# Ubiquitin conjugation factor E4 A (Ube4a) in Rattus norvegicus [Q6P7A2]

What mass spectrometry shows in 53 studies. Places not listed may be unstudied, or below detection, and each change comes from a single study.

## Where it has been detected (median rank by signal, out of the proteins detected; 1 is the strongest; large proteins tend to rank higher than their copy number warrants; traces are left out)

  spermatocytes: rank 650 of 4300 (1 study)
  spermatids: rank 690 of 4200 (1 study)
  Sertoli cells: rank 1000 of 4400 (1 study)
  prostate: rank 1100 of 3900 (1 study)
  bone marrow mesenchymal stromal cells: rank 1700 of 7300 (1 study)
  NR8383 macrophages: rank 810 of 1300 (1 study)
  frontal cortex: rank 1800 of 5800 (2 studies, 1400 to 2200)
  spinal cord: rank 1800 of 5500 (4 studies, 850 to 2000)
  liver: rank 1500 of 3500 (9 studies, middle half 1400 to 1800)
  trigeminal ganglion: rank 1800 of 4800 (1 study)
  R28 cells: rank 1800 of 4200 (1 study)
  neurointermediate lobe of pituitary: rank 2500 of 7400 (2 studies, 2300 to 2600)
  NR8383 cells: rank 2300 of 6000 (1 study)
  cardiomyocytes: rank 2200 of 5500 (1 study)
  lateral septum: rank 1900 of 3800 (1 study)
  testis: rank 1700 of 3000 (4 studies, 1200 to 1900)
  INS-1 832/13 cells: rank 1800 of 3200 (1 study)
  INS-1E cells: rank 3400 of 10000 (1 study)
  cardiomyocyte-neuron co-culture: rank 1700 of 2500 (1 study)
  left atrium: rank 2600 of 5600 (1 study)
  cerebellar white matter: rank 2400 of 4900 (1 study)
  medial amygdala: rank 2300 of 4500 (1 study)
  left ventricle: rank 2600 of 5400 (1 study)
  right atrium: rank 2600 of 5700 (1 study)
  submandibular gland: rank 2400 of 4700 (1 study)
  heart: rank 2900 of 6400 (3 studies, 1900 to 3900)
  kidney: rank 2900 of 6200 (4 studies, 1800 to 3000)
  hippocampus: rank 2800 of 5600 (5 studies, 2300 to 3100)
  lung: rank 3200 of 7600 (2 studies, 3100 to 3400)
  cerebellum molecular layer: rank 2700 of 5100 (1 study)
  cortical neurons: rank 2600 of 4700 (1 study)
  right ventricle: rank 2700 of 5300 (1 study)
  primitive heart tube: rank 3400 of 7100 (1 study)
  thymus: rank 2500 of 3800 (1 study)
  cerebral cortex: rank 2700 of 3900 (1 study)
  medial prefrontal cortex: rank 3000 of 4500 (1 study)
  heart primordium: rank 3900 of 7200 (1 study)
  nucleus accumbens: rank 3500 of 5900 (2 studies, 2900 to 4100)
  kidney tubules: rank 3700 of 5900 (1 study)

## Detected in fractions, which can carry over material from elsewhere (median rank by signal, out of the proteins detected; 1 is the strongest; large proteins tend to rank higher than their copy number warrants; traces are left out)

  L6 myoblasts, membranes: rank 1300 of 6200 (1 study)
  INS-1E cells, membranes: rank 1800 of 9300 (1 study)
  liver, microsomes: rank 1400 of 5400 (1 study)
  frontal cortex, synaptosomes: rank 1600 of 6700 (1 study)

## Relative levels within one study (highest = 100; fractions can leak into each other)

  testis 100, kidney 53, skeletal muscle 47, lung 44
  fractions of INS-1E cells: membranes 100, whole 44, nucleus 25, cytoplasm 7

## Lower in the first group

  morphine (10 mg/kg daily, 10 days) vs saline control [liver microsomal fraction of adult male Wistar rats]: 2.7x (n=3)

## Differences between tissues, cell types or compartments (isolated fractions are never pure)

  cytoplasm vs total lysate [Rattus norvegicus INS-1E cells]: 8.7x lower (n=3)
  membrane fraction vs total lysate [Rattus norvegicus INS-1E cells]: 1.9x higher (n=3)
  nucleus vs total lysate [Rattus norvegicus INS-1E cells]: 1.9x lower (n=3)
  testis vs liver, both fresh frozen [Rattus norvegicus]: 1.8x higher (n=4)
  testis vs kidney [Rattus norvegicus]: 1.9x higher (n=4)